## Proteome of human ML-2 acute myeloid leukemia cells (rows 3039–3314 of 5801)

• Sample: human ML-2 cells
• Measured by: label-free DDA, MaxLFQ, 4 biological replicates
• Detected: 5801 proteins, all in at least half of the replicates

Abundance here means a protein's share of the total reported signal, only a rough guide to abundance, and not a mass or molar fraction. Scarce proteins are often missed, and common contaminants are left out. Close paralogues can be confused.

3039. Protein EVI2B (EVI2B) | 33 ppm
3040. BAG family molecular chaperone regulator 5 (BAG5) | 33 ppm
3041. NADH dehydrogenase [ubiquinone] 1 beta subcomplex subunit 9 (NDUFB9) | 33 ppm
3042. TBC1 domain family member 9B (TBC1D9B) | 33 ppm
3043. DNA-directed RNA polymerase II subunit RPB11-a (POLR2J/POLR2J2/POLR2J3) | 33 ppm
3044. Armadillo repeat-containing protein 1 (ARMC1) | 33 ppm
3045. Cytoplasmic phosphatidylinositol transfer protein 1 (PITPNC1) | 33 ppm
3046. Ceroid-lipofuscinosis neuronal protein 6 (CLN6) | 33 ppm
3047. Cyclin-K (CCNK) | 33 ppm
3048. Protein phosphatase 1F (PPM1F) | 33 ppm
3049. Methylmalonyl-CoA mutase, mitochondrial (MMUT) | 33 ppm
3050. AP-1 complex subunit gamma-like 2 (AP1G2) | 33 ppm
3051. Large ribosomal subunit protein uL14m (MRPL14) | 33 ppm
3052. Protein PRRC1 (PRRC1) | 33 ppm
3053. Parathymosin (PTMS) | 33 ppm
3054. Tetratricopeptide repeat protein 4 (TTC4) | 33 ppm
3055. DNA-directed RNA polymerase I subunit RPA34 (POLR1G) | 33 ppm
3056. Lysophosphatidylcholine acyltransferase 1 (LPCAT1) | 33 ppm
3057. Protein deacetylase HDAC6 (HDAC6) | 33 ppm
3058. Glomulin (GLMN) | 33 ppm
3059. Echinoderm microtubule-associated protein-like 2 (EML2) | 33 ppm
3060. Vacuolar protein sorting-associated protein 28 homolog (VPS28) | 33 ppm
3061. Nucleolar protein 9 (NOP9) | 33 ppm
3062. Sulfhydryl oxidase 2 (QSOX2) | 32 ppm
3063. Origin recognition complex subunit 2 (ORC2) | 32 ppm
3064. Mitochondrial glutamate carrier 1 (SLC25A22) | 32 ppm
3065. Argininosuccinate lyase (ASL) | 32 ppm
3066. Protein IWS1 homolog (IWS1) | 32 ppm
3067. Iron-sulfur cluster assembly enzyme ISCU (ISCU) | 32 ppm
3068. Ras-related protein Rab-8B (RAB8B) | 32 ppm
3069. Probable E3 ubiquitin-protein ligase HERC4 (HERC4) | 32 ppm
3070. Protein misato homolog 1 (MSTO1) | 32 ppm
3071. Large ribosomal subunit protein uL10m (MRPL10) | 32 ppm
3072. Mixed lineage kinase domain-like protein (MLKL) | 32 ppm
3073. WD repeat-containing protein 70 (WDR70) | 32 ppm
3074. Ubiquitin-conjugating enzyme E2 Z (UBE2Z) | 32 ppm
3075. La-related protein 4 (LARP4) | 32 ppm
3076. DNA-binding protein REPIN1 (REPIN1) | 32 ppm
3077. GMP reductase 2 (GMPR2) | 32 ppm
3078. Queuine tRNA-ribosyltransferase accessory subunit 2 (QTRT2) | 32 ppm
3079. ER membrane protein complex subunit 2 (EMC2) | 32 ppm
3080. Nucleobindin-1 (NUCB1) | 32 ppm
3081. Kinetochore protein Spc25 (SPC25) | 32 ppm
3082. Microtubule actin crosslinking factor 1 (MACF1) | 32 ppm
3083. Interferon regulatory factor 5 (IRF5) | 32 ppm
3084. EMILIN-2 (EMILIN2) | 32 ppm
3085. Zinc finger and BTB domain-containing protein 7A (ZBTB7A) | 32 ppm
3086. Mitofusin-2 (MFN2) | 32 ppm
3087. E3 ubiquitin-protein ligase DTX3L (DTX3L) | 32 ppm
3088. Dihydropyrimidinase-related protein 3 (DPYSL3) | 32 ppm
3089. Protein CREG1 (CREG1) | 32 ppm
3090. Sterile alpha motif domain-containing protein 9 (SAMD9) | 32 ppm
3091. Pre-mRNA-splicing regulator WTAP (WTAP) | 32 ppm
3092. Ras-related protein Ral-A (RALA) | 32 ppm
3093. Heat shock factor protein 1 (HSF1) | 32 ppm
3094. Acyl-coenzyme A diphosphatase NUDT19 (NUDT19) | 32 ppm
3095. Gamma-adducin (ADD3) | 32 ppm
3096. tRNA (guanosine(18)-2'-O)-methyltransferase TARBP1 (TARBP1) | 32 ppm
3097. Deoxycytidylate deaminase (DCTD) | 32 ppm
3098. Mitochondrial import inner membrane translocase subunit Tim10 (TIMM10) | 32 ppm
3099. ADP-ribosylation factor-binding protein GGA1 (GGA1) | 32 ppm
3100. Egl nine homolog 1 (EGLN1) | 32 ppm
3101. Coiled-coil domain-containing protein 91 (CCDC91) | 32 ppm
3102. ADP-ribose glycohydrolase MACROD1 (MACROD1) | 32 ppm
3103. Peroxisomal biogenesis factor 19 (PEX19/DCAF8) | 32 ppm
3104. Epsin-1 (EPN1) | 31 ppm
3105. Ribose-5-phosphate isomerase (RPIA) | 31 ppm
3106. Mitochondrial potassium channel (CCDC51) | 31 ppm
3107. ADP-ribosylation factor-like protein 6-interacting protein 4 (ARL6IP4) | 31 ppm
3108. Long-chain-fatty-acid--CoA ligase 5 (ACSL5) | 31 ppm
3109. Protein KTI12 homolog (KTI12) | 31 ppm
3110. Myc-associated zinc finger protein (MAZ) | 31 ppm
3111. Proteasome assembly chaperone 1 (PSMG1) | 31 ppm
3112. WD repeat-containing protein 46 (WDR46) | 31 ppm
3113. ESF1 homolog (ESF1) | 31 ppm
3114. Growth hormone-inducible transmembrane protein (GHITM) | 31 ppm
3115. DNA topoisomerase 2-binding protein 1 (TOPBP1) | 31 ppm
3116. Calpain-7 (CAPN7) | 31 ppm
3117. SCY1-like protein 2 (SCYL2) | 31 ppm
3118. E3 ubiquitin-protein ligase CBL (CBL) | 31 ppm
3119. Cyclic GMP-AMP synthase (CGAS) | 31 ppm
3120. Dedicator of cytokinesis protein 7 (DOCK7) | 31 ppm
3121. EKC/KEOPS complex subunit TP53RK (TP53RK) | 31 ppm
3122. Spliceosome-associated protein CWC15 homolog (CWC15) | 31 ppm
3123. ELKS/Rab6-interacting/CAST family member 1 (ERC1) | 31 ppm
3124. Protein unc-119 homolog B (UNC119B) | 31 ppm
3125. Integrator complex subunit 6 (INTS6) | 31 ppm
3126. Histone-lysine N-methyltransferase EZH2 (EZH2) | 31 ppm
3127. RNA-binding protein 42 (RBM42) | 31 ppm
3128. Coiled-coil domain-containing protein 12 (CCDC12) | 31 ppm
3129. FAD synthase (FLAD1) | 31 ppm
3130. HCLS1-binding protein 3 (HS1BP3) | 31 ppm
3131. Small ribosomal subunit protein mS26 (MRPS26) | 31 ppm
3132. Ras-related protein Rab-9A (RAB9A) | 31 ppm
3133. Acyl-coenzyme A thioesterase MBLAC2 (MBLAC2) | 31 ppm
3134. E3 ubiquitin-protein ligase TRIM22 (TRIM22) | 31 ppm
3135. Large ribosomal subunit protein uL16m (MRPL16) | 31 ppm
3136. Huntingtin-interacting protein 1 (HIP1) | 31 ppm
3137. Oligosaccharyltransferase complex subunit OSTC (OSTC) | 31 ppm
3138. GPI-anchor transamidase component GPAA1 (GPAA1) | 31 ppm
3139. mRNA (2'-O-methyladenosine-N(6)-)-methyltransferase (PCIF1) | 31 ppm
3140. Histone acetyltransferase KAT8 (KAT8) | 31 ppm
3141. 5'-3' exoribonuclease 1 (XRN1) | 31 ppm
3142. sn-1-specific diacylglycerol lipase ABHD11 (ABHD11) | 31 ppm
3143. All-trans-retinol 13,14-reductase (RETSAT) | 31 ppm
3144. Centromere protein V (CENPV) | 31 ppm
3145. Neutral cholesterol ester hydrolase 1 (NCEH1) | 31 ppm
3146. Transcription initiation factor IIE subunit beta (GTF2E2) | 31 ppm
3147. DNA-directed RNA polymerase I subunit RPA43 (POLR1F) | 31 ppm
3148. Heme-binding protein 2 (HEBP2) | 30 ppm
3149. Large ribosomal subunit protein bL9m (MRPL9) | 30 ppm
3150. Chromodomain-helicase-DNA-binding protein 8 (CHD8) | 30 ppm
3151. Ras-related protein Ral-B (RALB) | 30 ppm
3152. Phosphatidylserine synthase 1 (PTDSS1) | 30 ppm
3153. COMM domain-containing protein 1 (COMMD1) | 30 ppm
3154. Cell division cycle protein 27 homolog (CDC27) | 30 ppm
3155. Small ribosomal subunit protein uS14m (MRPS14) | 30 ppm
3156. Casein kinase I isoform delta (CSNK1D) | 30 ppm
3157. Nucleolar protein 10 (NOL10) | 30 ppm
3158. Conserved oligomeric Golgi complex subunit 7 (COG7) | 30 ppm
3159. Leucine zipper transcription factor-like protein 1 (LZTFL1) | 30 ppm
3160. Protein numb homolog (NUMB) | 30 ppm
3161. Ubiquitin-conjugating enzyme E2 Q1 (UBE2Q1) | 30 ppm
3162. Oxaloacetate tautomerase FAHD1, mitochondrial (FAHD1) | 30 ppm
3163. Translocating chain-associated membrane protein 1 (TRAM1) | 30 ppm
3164. rRNA methyltransferase 1, mitochondrial (MRM1) | 30 ppm
3165. DNA polymerase delta subunit 3 (POLD3) | 30 ppm
3166. Histone-lysine N-methyltransferase 2D (KMT2D) | 30 ppm
3167. Histone-lysine N-methyltransferase 2A (KMT2A) | 30 ppm
3168. Caspase recruitment domain-containing protein 9 (CARD9) | 30 ppm
3169. Geranylgeranyl transferase type-2 subunit alpha (RABGGTA) | 30 ppm
3170. Protein FAM3C (FAM3C) | 30 ppm
3171. ORM1-like protein 1 (ORMDL1) | 30 ppm
3172. Cytochrome c oxidase subunit 3 (MT-CO3) | 30 ppm
3173. Ribosomal oxygenase 1 (RIOX1) | 30 ppm
3174. Transcription factor ETV6 (ETV6) | 30 ppm
3175. E3 SUMO-protein ligase ZNF451 (ZNF451) | 30 ppm
3176. Protein THEM6 (THEM6) | 30 ppm
3177. Kinesin-like protein KIF20A (KIF20A) | 30 ppm
3178. Anaphase-promoting complex subunit 2 (ANAPC2) | 30 ppm
3179. RNA-binding protein FXR2 (FXR2) | 30 ppm
3180. CD166 antigen (ALCAM) | 30 ppm
3181. Sorting nexin-17 (SNX17) | 30 ppm
3182. Pterin-4-alpha-carbinolamine dehydratase (PCBD1) | 30 ppm
3183. E3 ubiquitin-protein ligase ZFP91 (ZFP91) | 30 ppm
3184. CD70 antigen (CD70) | 30 ppm
3185. Protein FAM91A1 (FAM91A1) | 30 ppm
3186. Presenilin-1 (PSEN1) | 30 ppm
3187. Phospholipid hydroperoxide glutathione peroxidase GPX4 (GPX4) | 30 ppm
3188. Pre-mRNA-splicing factor SLU7 (SLU7) | 30 ppm
3189. NBAS subunit of NRZ tethering complex (NBAS) | 30 ppm
3190. Large ribosomal subunit protein mL42 (MRPL42) | 30 ppm
3191. Protein CMSS1 (CMSS1) | 30 ppm
3192. Vitamin K epoxide reductase complex subunit 1-like protein 1 (VKORC1L1) | 30 ppm
3193. E3 ubiquitin-protein ligase Itchy homolog (ITCH) | 30 ppm
3194. Bifunctional polynucleotide phosphatase/kinase (PNKP) | 30 ppm
3195. Zinc finger protein 22 (ZNF22) | 30 ppm
3196. Cell growth regulator with EF hand domain protein 1 (CGREF1) | 30 ppm
3197. Centromere protein C (CENPC) | 30 ppm
3198. Actin-binding LIM protein 1 (ABLIM1) | 30 ppm, detected in 2 of 4
3199. Uncharacterized protein CXorf38 (CXorf38) | 30 ppm
3200. Ras GTPase-activating protein 1 (RASA1) | 30 ppm
3201. Lymphocyte antigen 75 (LY75) | 30 ppm
3202. Zinc finger CCCH domain-containing protein 13 (ZC3H13) | 29 ppm
3203. Neuroguidin (NGDN) | 29 ppm
3204. Armadillo repeat-containing protein 10 (ARMC10) | 29 ppm
3205. PIH1 domain-containing protein 1 (PIH1D1) | 29 ppm
3206. Serine/threonine-protein phosphatase 6 regulatory ankyrin repeat subunit A (ANKRD28) | 29 ppm
3207. Electron transfer flavoprotein-ubiquinone oxidoreductase, mitochondrial (ETFDH) | 29 ppm
3208. Geranylgeranyl transferase type-1 subunit beta (PGGT1B) | 29 ppm
3209. Rho GTPase-activating protein 9 (ARHGAP9) | 29 ppm
3210. Snurportin-1 (SNUPN) | 29 ppm
3211. Eukaryotic elongation factor 2 kinase (EEF2K) | 29 ppm
3212. Myeloid-associated differentiation marker (MYADM) | 29 ppm
3213. Conserved oligomeric Golgi complex subunit 3 (COG3) | 29 ppm
3214. Histone deacetylase complex subunit SAP130 (SAP130) | 29 ppm
3215. Heat shock 70 kDa protein 4L (HSPA4L) | 29 ppm
3216. Protein O-GlcNAcase (OGA) | 29 ppm
3217. Kinetochore protein Nuf2 (NUF2) | 29 ppm
3218. Sex comb on midleg-like protein 2 (SCML2) | 29 ppm
3219. Protein BRICK1 (BRK1) | 29 ppm
3220. Docking protein 1 (DOK1) | 29 ppm
3221. RNA polymerase II-associated protein 1 (RPAP1) | 29 ppm
3222. E3 ubiquitin-protein ligase TRIM65 (TRIM65) | 29 ppm
3223. Surfeit locus protein 6 (SURF6) | 29 ppm
3224. SUZ RNA-binding domain-containing (SZRD1) | 29 ppm
3225. Nucleolar MIF4G domain-containing protein 1 (NOM1) | 29 ppm
3226. Interferon regulatory factor 3 (IRF3) | 29 ppm
3227. GDP-L-fucose synthase (GFUS) | 29 ppm
3228. Exosome complex component RRP4 (EXOSC2) | 29 ppm
3229. Protein MIX23 (MIX23) | 29 ppm
3230. Actin-related protein 8 (ACTR8) | 29 ppm
3231. COMM domain-containing protein 10 (COMMD10) | 29 ppm
3232. Actin-binding protein WASF2 (WASF2) | 29 ppm
3233. Mechanosensitive cation channel TMEM63A (TMEM63A) | 29 ppm
3234. Deoxynucleotidyltransferase terminal-interacting protein 1 (DNTTIP1) | 29 ppm
3235. Tyrosine-protein phosphatase non-receptor type 9 (PTPN9) | 29 ppm
3236. Histidine ammonia-lyase (HAL) | 29 ppm
3237. Transmembrane protein 126A (TMEM126A) | 29 ppm
3238. Mitochondrial import inner membrane translocase subunit TIM14 (DNAJC19) | 29 ppm
3239. Acyl-coenzyme A thioesterase 9, mitochondrial (ACOT9) | 29 ppm
3240. DNA mismatch repair protein Msh3 (MSH3) | 29 ppm
3241. Serine/threonine-protein kinase MRCK alpha (CDC42BPA) | 29 ppm
3242. CCR4-NOT transcription complex subunit 11 (CNOT11) | 29 ppm
3243. Glutamate--cysteine ligase catalytic subunit (GCLC) | 29 ppm
3244. A-kinase anchor protein 9 (AKAP9) | 29 ppm
3245. 5-formyltetrahydrofolate cyclo-ligase (MTHFS) | 29 ppm
3246. Coiled-coil domain-containing protein 97 (CCDC97) | 29 ppm
3247. Nucleotide triphosphate diphosphatase NUDT15 (NUDT15) | 29 ppm
3248. TSC22 domain family protein 4 (TSC22D4) | 29 ppm
3249. Protein disulfide isomerase CRELD2 (CRELD2) | 29 ppm
3250. EARP and GARP complex-interacting protein 1 (EIPR1) | 29 ppm
3251. EH domain-containing protein 4 (EHD4) | 29 ppm
3252. MICOS complex subunit MIC13 (MICOS13) | 29 ppm
3253. Oxysterol-binding protein-related protein 9 (OSBPL9) | 29 ppm
3254. Mitogen-activated protein kinase kinase kinase 20 (MAP3K20) | 29 ppm
3255. Mediator of RNA polymerase II transcription subunit 23 (MED23) | 28 ppm
3256. Protein mono-ADP-ribosyltransferase PARP4 (PARP4) | 28 ppm
3257. Signal recognition particle 19 kDa protein (SRP19) | 28 ppm
3258. Cytosolic Fe-S cluster assembly factor NUBP1 (NUBP1) | 28 ppm
3259. Aspartyl/asparaginyl beta-hydroxylase (ASPH) | 28 ppm
3260. Runt-related transcription factor 1 (RUNX1) | 28 ppm
3261. Protein phosphatase 1 regulatory subunit 14B (PPP1R14B) | 28 ppm
3262. Transmembrane protein 192 (TMEM192) | 28 ppm
3263. Large ribosomal subunit protein mL53 (MRPL53) | 28 ppm
3264. Insulin receptor substrate 2 (IRS2) | 28 ppm
3265. Regulator of nonsense transcripts 3B (UPF3B) | 28 ppm
3266. Multiple coagulation factor deficiency protein 2 (MCFD2) | 28 ppm
3267. Trafficking protein particle complex subunit 11 (TRAPPC11) | 28 ppm
3268. Sperm-associated antigen 5 (SPAG5) | 28 ppm
3269. Glutamine-dependent NAD(+) synthetase (NADSYN1) | 28 ppm
3270. Leukocyte immunoglobulin-like receptor subfamily B member 4 (LILRB4) | 28 ppm
3271. Serine-protein kinase ATM (ATM) | 28 ppm
3272. Sulfhydryl oxidase 1 (QSOX1) | 28 ppm
3273. CCR4-NOT transcription complex subunit 10 (CNOT10) | 28 ppm
3274. Large ribosomal subunit protein uL24m (MRPL24) | 28 ppm
3275. ATP-dependent DNA helicase DDX31 (DDX31) | 28 ppm
3276. Pre-mRNA-processing factor 39 (PRPF39) | 28 ppm
3277. Zinc finger CCCH-type antiviral protein 1-like (ZC3HAV1L) | 28 ppm
3278. Protein CutA (CUTA) | 28 ppm
3279. Damage-control phosphatase ARMT1 (ARMT1) | 28 ppm
3280. Dynactin subunit 4 (DCTN4) | 28 ppm
3281. Antigen peptide transporter 1 (TAP1) | 28 ppm
3282. Methyltransferase-like 26 (METTL26) | 28 ppm
3283. Retinol dehydrogenase 14 (RDH14) | 28 ppm
3284. Protein max (MAX) | 28 ppm
3285. Cap-specific mRNA (nucleoside-2'-O-)-methyltransferase 1 (CMTR1) | 28 ppm
3286. Ubiquitin-associated domain-containing protein 2 (UBAC2) | 28 ppm
3287. Integrator complex subunit 2 (INTS2) | 28 ppm
3288. Transcription factor Sp3 (SP3) | 28 ppm
3289. Transcription factor IIIA (GTF3A) | 28 ppm
3290. Endoplasmic reticulum aminopeptidase 2 (ERAP2) | 28 ppm
3291. Rab GDP dissociation inhibitor alpha (GDI1) | 28 ppm
3292. Acetyl-coenzyme A synthetase 2-like, mitochondrial (ACSS1) | 28 ppm
3293. Mediator of RNA polymerase II transcription subunit 12 (MED12) | 28 ppm
3294. Ubiquitin-conjugating enzyme E2 variant 2 (UBE2V2) | 28 ppm
3295. U3 small nucleolar ribonucleoprotein protein IMP3 (IMP3) | 28 ppm
3296. NADH dehydrogenase [ubiquinone] 1 beta subcomplex subunit 7 (NDUFB7) | 28 ppm
3297. TBC1 domain family member 13 (TBC1D13) | 28 ppm
3298. NADH dehydrogenase [ubiquinone] iron-sulfur protein 6, mitochondrial (NDUFS6) | 28 ppm
3299. Ataxin-2 (ATXN2) | 28 ppm
3300. Neudesin (NENF) | 28 ppm
3301. Testis-expressed protein 2 (TEX2) | 28 ppm
3302. Exportin-6 (XPO6) | 28 ppm
3303. M-phase phosphoprotein 8 (MPHOSPH8) | 28 ppm
3304. COMM domain-containing protein 8 (COMMD8) | 28 ppm
3305. Cyclin-dependent kinases regulatory subunit 2 (CKS2) | 28 ppm
3306. Lysophosphatidylserine lipase ABHD12 (ABHD12) | 28 ppm
3307. Acylglycerol kinase, mitochondrial (AGK) | 28 ppm
3308. DNA dC->dU-editing enzyme APOBEC-3C (APOBEC3C) | 28 ppm
3309. LysM and putative peptidoglycan-binding domain-containing protein 2 (LYSMD2) | 28 ppm
3310. Kinesin-like protein KIF14 (KIF14) | 28 ppm
3311. Elongator complex protein 2 (ELP2) | 28 ppm
3312. Ribosome maturation protein SBDS (SBDS) | 28 ppm
3313. Serine/threonine-protein kinase SMG1 (SMG1) | 28 ppm
3314. Equilibrative nucleobase transporter 1 (SLC43A3) | 27 ppm